Title: Mus musculus Ptges2 – Prostaglandin E synthase 2 (entries 1 to 167 of 335)

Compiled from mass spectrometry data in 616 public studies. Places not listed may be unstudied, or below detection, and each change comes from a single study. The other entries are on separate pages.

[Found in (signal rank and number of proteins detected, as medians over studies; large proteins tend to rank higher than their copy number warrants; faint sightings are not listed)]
• cardiomyocytes | #280 of 1800 (3 studies, 280 to 440)
• heart infarct border zone | #400 of 2900 (1 study)
• brown adipose tissue | #510 of 3800 (12 studies, middle half 360 to 560)
• gastric epithelial cells | #610 of 4400 (1 study)
• kidney tubules | #740 of 6100 (2 studies, 590 to 900)
• heart left ventricle | #510 of 2900 (7 studies, 430 to 950)
• right ventricle | #670 of 4800 (4 studies, 500 to 800)
• left ventricle | #700 of 4700 (6 studies, 570 to 940)
• colon epithelium (Mus musculus with Citrobacter rodentium) | #820 of 6300 (1 study)
• heart | #610 of 3400 (36 studies, middle half 470 to 800)
• left atrium | #770 of 5300 (2 studies, 730 to 820)
• right atrium | #840 of 5500 (2 studies, 780 to 900)
• diaphragm | #920 of 6100 (1 study)
• adipose tissue | #1000 of 6500 (1 study)
• colon epithelial cells | #910 of 4700 (5 studies, 560 to 2900)
• soleus muscle | #940 of 4500 (6 studies, 700 to 1500)
• intestinal epithelial cells | #1200 of 7300 (1 study)
• Y1 cells | #830 of 3400 (1 study)
• fetal liver HSPCs | #890 of 3800 (1 study)
• intestine | #1100 of 6000 (4 studies, 820 to 1800)
• small intestine epithelium | #980 of 4200 (2 studies, 700 to 1300)
• skeletal muscle fibers | #650 of 1800 (1 study)
• nucleus accumbens | #1100 of 5400 (1 study)
• proximal colon | #1200 of 5900 (1 study)
• kidney | #1100 of 4800 (28 studies, middle half 800 to 1400)
• neural retina | #1300 of 6200 (2 studies)
• ileum | #1300 of 6100 (1 study)
• C2C12 myotubes | #1100 of 3800 (3 studies, 640 to 2300)
• distal colon | #1400 of 6000 (1 study)
• hepatoma cells | #1700 of 8600 (1 study)
• subcutaneous adipose tissue | #1700 of 8700 (1 study)
• astrocytes | #1500 of 6800 (2 studies, 1300 to 1800)
• thalamus | #1800 of 8800 (1 study)
• LLC cells | #1400 of 5500 (1 study)
• olfactory bulb | #1100 of 3200 (2 studies, 780 to 1400)
• hepatocytes | #1200 of 3900 (5 studies, 820 to 2100)
• skeletal muscle | #1100 of 3500 (14 studies, middle half 970 to 1400)
• primary neurons | #1900 of 9200 (1 study)
• muscle | #1200 of 3500 (2 studies, 940 to 1400)
• gastrocnemius muscle | #1200 of 3400 (5 studies, 870 to 1500)
• primary hepatocytes | #1400 of 4900 (2 studies)
• cortical cultures (Mus musculus with Human alphaherpesvirus 1) | #1300 of 4100 (1 study)
• cortical cultures | #1300 of 4200 (1 study)
• reprogrammed hepatocytes | #1300 of 3800 (1 study)
• primary myoblasts | #1500 of 5000 (2 studies, 1400 to 1500)
• visceral adipose tissue | #1900 of 8700 (1 study)
• fibroblasts | #1700 of 6400 (2 studies)
• tibialis anterior muscle | #930 of 2000 (3 studies, 600 to 940)
• rectus femoris muscle | #1100 of 2700 (1 study)
• liver-recruited macrophages | #1400 of 4600 (1 study)
• hypothalamus | #1700 of 6200 (6 studies, 1300 to 2600)
• gonadal white adipocytes | #1900 of 7600 (1 study)
• stomach | #1900 of 7700 (3 studies, 1400 to 2400)
• extensor digitorum longus muscle | #1300 of 3400 (2 studies, 810 to 1700)
• kidney cortex | #900 of 1700 (1 study)
• kidney medullary cells | #1400 of 4200 (1 study)
• spermatocytes | #1900 of 7000 (1 study)
• triceps brachii muscle | #1000 of 2000 (1 study)
• large intestine | #1900 of 7300 (1 study)
• KPK cells | #1400 of 3700 (1 study)
• liver | #1600 of 5000 (80 studies, middle half 1200 to 1900)
• spermatogonia | #2000 of 7300 (1 study)
• kidney (Mus musculus with Mouse kidney parvovirus) | #1100 of 2100 (1 study)
• KP-1 cells | #1400 of 3600 (1 study)
• gonadal adipose tissue | #1900 of 6400 (1 study)
• forebrain | #2000 of 7600 (1 study)
• flexor digitorum brevis muscle | #960 of 1700 (1 study)
• retina | #1600 of 4500 (12 studies, middle half 1200 to 2000)
• aortic root | #1200 of 2400 (1 study)
• BV-2 cells | #1900 of 6200 (3 studies, 710 to 4000)
• LM3 cells | #1800 of 5800 (1 study)
• small cell lung cancer cells | #1800 of 5700 (1 study)
• submandibular gland | #1500 of 3900 (1 study)
• prefrontal cortex | #1800 of 5600 (4 studies, 1200 to 2200)
• ovary | #2000 of 6900 (2 studies, 1600 to 2500)
• back skin | #1500 of 3600 (1 study)
• brain endothelial cells | #1700 of 4900 (4 studies, 1300 to 2100)
• brain | #1800 of 5400 (39 studies, middle half 1700 to 2300)
• cortex | #1800 of 5400 (2 studies, 1500 to 2100)
• lung fibroblasts | #2100 of 7100 (1 study)
• alveolar type 2 cells | #1500 of 3700 (1 study)
• sperm | #1700 of 4600 (2 studies, 1200 to 2100)
• glomerulus | #1800 of 5100 (4 studies, 830 to 3700)
• hippocampal neurons | #2200 of 7300 (2 studies, 1600 to 2800)
• muscle-tendon junction | #1500 of 3400 (1 study)
• Purkinje cells | #1300 of 2600 (1 study)
• epididymal white adipose tissue | #1900 of 5500 (4 studies, 600 to 2600)
• brainstem | #1800 of 5000 (2 studies, 1700 to 1900)
• 3T3-L1 adipocytes | #1400 of 3000 (1 study)
• tendon | #1200 of 2300 (1 study)
• intestinal organoids | #1800 of 4600 (3 studies, 1500 to 1900)
• MEF cells | #1900 of 5100 (1 study)
• ventral tegmental area | #1500 of 3200 (1 study)
• lymph node fibroblastic reticular cells | #1400 of 2800 (1 study)
• corpus callosum | #1900 of 5100 (2 studies)
• quadriceps muscle | #1500 of 3100 (3 studies, 1400 to 1800)
• iKras PDAC cells | #2000 of 5100 (1 study)
• cerebral cortex | #1900 of 4800 (14 studies, middle half 1500 to 2100)
• cortico-hippocampal neurons | #1700 of 3800 (1 study)
• calvarial osteoblasts | #1900 of 4800 (1 study)
• AML12 cells | #1800 of 4100 (3 studies, 1600 to 3600)
• mixed forebrain culture | #1600 of 3300 (1 study)
• cardiac outflow tract | #2300 of 6200 (1 study)
• cecum | #1900 of 4200 (1 study)
• hippocampus | #2000 of 4700 (30 studies, middle half 1700 to 2500)
• Hoxb8 progenitor cells | #2000 of 4800 (1 study)
• dentate gyrus | #2000 of 4700 (1 study)
• dorsal root ganglion | #2600 of 7900 (3 studies, 2600 to 3100)
• cerebellum | #2200 of 5500 (7 studies, 1200 to 4000)
• osteoclasts | #1700 of 3400 (1 study)
• morula | #1700 of 3300 (1 study)
• cortical neurons (Mus musculus with West Nile virus) | #2100 of 4800 (1 study)
• muscle satellite cells | #1600 of 2700 (1 study)
• oocytes and preimplantation embryos | #1600 of 2600 (1 study)
• medial prefrontal cortex | #1500 of 2400 (1 study)
• pericytes | #2200 of 5000 (1 study)
• Neuro-2a cells | #2200 of 5200 (4 studies, 1300 to 2800)
• pancreas | #2700 of 7400 (2 studies, 2300 to 3000)
• round spermatids | #2600 of 7000 (1 study)
• renal proximal tubule cells | #1400 of 2000 (1 study)
• embryonic fibroblasts | #2500 of 6400 (20 studies, middle half 2000 to 3300)
• C2C12 cells | #2400 of 6100 (2 studies, 2300 to 2600)
• aorta | #2000 of 4200 (2 studies, 1500 to 2500)
• preCFU-E bone marrow progenitors | #2100 of 4400 (1 study)
• small intestine | #2400 of 6000 (2 studies, 1700 to 3200)
• spinal cord | #1900 of 3500 (3 studies, 1800 to 2100)
• jejunum | #2300 of 5400 (3 studies, 1200 to 2500)
• cortical neurons | #2300 of 5200 (8 studies, middle half 1600 to 2500)
• Pfa1 embryonic fibroblasts | #1700 of 2800 (1 study)
• striatum | #2400 of 5400 (6 studies, 1600 to 3400)
• blastocyst | #2300 of 5100 (2 studies, 1700 to 2800)
• sublingual gland | #2000 of 3900 (1 study)
• granulosa cells | #1800 of 3200 (1 study)
• Hoxb8-derived neutrophils | #2000 of 3900 (1 study)
• immortalized bone marrow-derived macrophages | #2300 of 5100 (3 studies, 2100 to 3800)
• skin fibroblasts | #2400 of 5400 (1 study)
• bone marrow-derived dendritic cells | #1900 of 3200 (1 study)
• mIMCD-3 cells | #2400 of 5100 (2 studies, 2300 to 2400)
• hippocampal CA pyramidal cell layer | #2000 of 3800 (1 study)
• Pfa1 cells | #2100 of 4100 (1 study)
• kidney glomerulus | #3200 of 8800 (1 study)
• cortical GFP-negative cells | #2100 of 3900 (2 studies, 1600 to 2600)
• colon | #2100 of 3700 (8 studies, middle half 1900 to 2400)
• Ba/F3 cells | #2500 of 5300 (2 studies, 2000 to 3000)
• lymph node T cells | #2900 of 7000 (1 study)
• testis | #2800 of 6600 (6 studies, 1600 to 3900)
• pancreatic epithelial cells | #2600 of 5400 (1 study)
• thymus | #3100 of 7900 (2 studies, 3100 to 3200)
• embryo head | #3000 of 7400 (1 study)
• immortalized macrophages | #2500 of 4900 (1 study)
• GT1-7 cells | #2200 of 3700 (1 study)
• spleen | #3000 of 7000 (10 studies, middle half 2200 to 3200)
• blood progenitor cells | #3200 of 8300 (1 study)
• pluripotent stem cells | #3000 of 7000 (1 study)
• oocytes | #2200 of 3700 (3 studies, 1700 to 2200)
• subcutaneous white adipose tissue | #2800 of 6100 (3 studies, 1900 to 3100)
• mast cells | #2900 of 6600 (1 study)
• cultured microglia | #3000 of 7000 (1 study)
• forepaw | #2100 of 3500 (1 study)
• lung | #2800 of 6000 (16 studies, middle half 2300 to 3200)
• mesangial cells | #2200 of 3500 (1 study)
• spinal cord macrophages | #3400 of 8400 (1 study)
• frontal cortex | #2400 of 4200 (1 study)
• NIH-3T3 cells | #2600 of 4900 (5 studies, 1500 to 4100)
• spleen B cells | #2900 of 5900 (2 studies, 2400 to 3400)
• full-grown oocytes | #2300 of 3800 (2 studies, 1700 to 2900)
• bone marrow | #3300 of 7600 (2 studies, 2900 to 3700)